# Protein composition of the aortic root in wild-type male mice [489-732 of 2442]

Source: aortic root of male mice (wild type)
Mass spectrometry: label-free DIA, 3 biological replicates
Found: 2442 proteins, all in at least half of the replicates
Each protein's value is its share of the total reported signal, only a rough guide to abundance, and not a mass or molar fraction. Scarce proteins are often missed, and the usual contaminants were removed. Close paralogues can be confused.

Myoz2 [300 ppm]
Rps13 [300 ppm]
Prkg1 [300 ppm]
Entpd1 [300 ppm]
Rdx [300 ppm]
Fkbp1a [300 ppm]
Col4a2 [300 ppm]
Pdia4 [300 ppm]
Slc25a11 [290 ppm]
Ndufa10 [290 ppm]
Itgav [290 ppm]
Rps19 [290 ppm]
Palld [290 ppm]
Fbln2 [290 ppm]
Rps9 [290 ppm]
Usp5 [290 ppm]
Prps2/Prps1 [290 ppm]
Idh1 [290 ppm]
Cct4 [290 ppm]
Hk1 [290 ppm]
Pak2 [280 ppm]
Ahcy [280 ppm]
Sun2 [280 ppm]
Plcd1 [280 ppm]
Uqcrb [280 ppm]
Mgst3 [280 ppm]
Sntb1 [280 ppm]
Dysf [280 ppm]
Gnb1 [280 ppm]
Lims2 [280 ppm]
Rpl23a [280 ppm]
Psma7 [270 ppm]
Rars1 [270 ppm]
Rpl24 [270 ppm]
Hspa1l/Hspa2 [270 ppm]
Prkar1a [270 ppm]
Cr1l [270 ppm]
Rpl27a [270 ppm]
Kiaa1671 [260 ppm]
Vwa5a [260 ppm]
Cox5a [260 ppm]
Lmnb1 [260 ppm]
Rps2 [260 ppm]
Psmc6 [260 ppm]
Dpep1 [260 ppm]
Cct5 [260 ppm]
Hnrnpul2 [260 ppm]
Macrod1 [260 ppm]
Atp5me [260 ppm]
Capns2/Capns1 [260 ppm]
Pfkm [260 ppm]
Tgfbi [260 ppm]
Rab14 [260 ppm]
Cpa3 [260 ppm]
Tmed10 [260 ppm]
Slc44a2 [260 ppm]
Kpnb1 [260 ppm]
Pcca [250 ppm]
Calu [250 ppm]
St13 [250 ppm]
Prdx4 [250 ppm]
Sec22b [250 ppm]
Dnpep [250 ppm]
Gnas [250 ppm]
Copa [250 ppm]
Hnrnpl [250 ppm]
Sfpq [250 ppm]
Cds2 [250 ppm]
Entpd2 [250 ppm]
Eno3 [250 ppm]
Jph2 [250 ppm]
Gna13 [250 ppm]
Ssr4 [250 ppm]
Ube2l3 [240 ppm]
Ywhae [240 ppm]
Actbl2 [240 ppm]
Ganab [240 ppm]
Rps3a [240 ppm]
Irag1 [240 ppm]
Rpl3 [240 ppm]
Bag3 [240 ppm]
Itpr1 [240 ppm]
Spr [240 ppm]
Rps23 [240 ppm]
Epb41l2 [240 ppm]
Impa1 [240 ppm]
Ube2n [240 ppm]
Rpl7 [230 ppm]
Psma4 [230 ppm]
Kank2 [230 ppm]
Aldh3a2 [230 ppm]
Pcyox1 [230 ppm]
Dtna [230 ppm]
Dync1i2 [230 ppm]
Pgrmc1 [230 ppm]
Suclg2 [230 ppm]
Rab2a [230 ppm]
Dusp3 [230 ppm]
Eif5a2/Eif5a [230 ppm]
Cct6a [230 ppm]
Ltbp1 [230 ppm]
Gnai1 [230 ppm]
Eif3a [230 ppm]
Tardbp [230 ppm]
Septin9 [230 ppm]
Vwa1 [230 ppm]
Pygm [230 ppm]
Cma1 [230 ppm]
Cd36 [230 ppm]
Rtn4 [220 ppm]
Arpc2 [220 ppm]
Svil [220 ppm]
Ndufs7 [220 ppm]
Syncrip [220 ppm]
Rpl13 [220 ppm]
Acot10/Acot9 [220 ppm]
Lemd2 [220 ppm]
Atp5mk [220 ppm]
Dag1 [220 ppm]
Sacm1l [220 ppm]
Idh3g [220 ppm]
S100a11 [220 ppm]
Gucy1a1 [210 ppm]
Mtch2 [210 ppm]
Snd1 [210 ppm]
Vapa [210 ppm]
Eef1b [210 ppm]
Emd [210 ppm]
Tmed2 [210 ppm]
Dctn2 [210 ppm]
H1-5 [210 ppm]
Sod3 [210 ppm]
Camk2d [210 ppm]
Gnaq [210 ppm]
Ndufv2 [210 ppm]
Pi15 [210 ppm]
Rps6 [210 ppm]
Cpt1b [200 ppm]
Rps7 [200 ppm]
Vasp [200 ppm]
Serpinb6 [200 ppm]
Snta1 [200 ppm]
Lrrc17 [200 ppm]
Ssb [200 ppm]
Sqor [200 ppm]
Fhl2 [200 ppm]
Ywhaq [200 ppm]
Rbmxl1/Rbmx [200 ppm]
Arl6ip5 [200 ppm]
Cd200 [200 ppm]
Aebp1 [200 ppm]
Ctnna1 [200 ppm]
Pcbp3/Pcbp2 [200 ppm]
Sgca [200 ppm]
Tpp1 [200 ppm]
Samm50 [200 ppm]
Taldo1 [200 ppm]
Atic [200 ppm]
Ddt [200 ppm]
Ndufb6 [200 ppm]
Rps17 [200 ppm]
Hhatl [190 ppm]
Selenbp1/Selenbp2 [190 ppm]
Ndrg2 [190 ppm]
Serpine2 [190 ppm]
H2az2/H2az1 [190 ppm]
Grhpr [190 ppm]
Pnp [190 ppm]
Ndufs2 [190 ppm]
Ehd1 [190 ppm]
Rpl18 [190 ppm]
Eml1 [190 ppm]
Hsph1 [190 ppm]
Rab5b [190 ppm]
Rps15a [190 ppm]
Ckap4 [190 ppm]
Rab18 [190 ppm]
Letm1 [190 ppm]
Itga3 [190 ppm]
Dnajb4 [190 ppm]
Cd47 [190 ppm]
Lmnb2 [190 ppm]
Rpl27 [190 ppm]
Ddx39b [190 ppm]
Pawr [190 ppm]
Eef1d [190 ppm]
Itga5 [190 ppm]
Lama5 [180 ppm]
Trim72 [180 ppm]
Psmc5 [180 ppm]
Arf4 [180 ppm]
Cpt2 [180 ppm]
Fga [180 ppm]
Aldh7a1 [180 ppm]
Unc45a [180 ppm]
Cmpk1 [180 ppm]
Lims1 [180 ppm]
Anpep [180 ppm]
Matr3 [180 ppm]
Abat [180 ppm]
Slc25a1 [180 ppm]
Pck2 [180 ppm]
Prpf19 [180 ppm]
Prkacb [180 ppm]
Rrbp1 [180 ppm]
Psmb4 [180 ppm]
Mtch1 [180 ppm]
Rpl9 [180 ppm]
Myo1d [180 ppm]
Gfap [180 ppm]
Cct7 [180 ppm]
Arhgap1 [180 ppm]
Aimp1 [180 ppm]
Sod1 [180 ppm]
Gstm5 [180 ppm]
Gpd2 [180 ppm]
Ptges3 [180 ppm]
Mmut [180 ppm]
Obscn [170 ppm]
Bckdha [170 ppm]
Hyou1 [170 ppm]
Rpl19 [170 ppm]
Tor1aip1 [170 ppm]
Psmb2 [170 ppm]
Rps24 [170 ppm]
Capzb [170 ppm]
Psmc3 [170 ppm]
Get3 [170 ppm]
Rac3/Rac1/Rac2 [170 ppm]
Dsp [170 ppm]
Pafah1b2 [170 ppm]
Hnrnph1 [170 ppm]
Ndufs4 [170 ppm]
Papln [170 ppm]
Hsd17b11 [170 ppm]
Ugp2 [170 ppm]
Uggt1 [170 ppm]
Ergic1 [170 ppm]
Slc25a12 [170 ppm]
Pfkp [170 ppm]
Pccb [170 ppm]
Nras/Kras [170 ppm]
Fech [170 ppm]
Rps12 [170 ppm]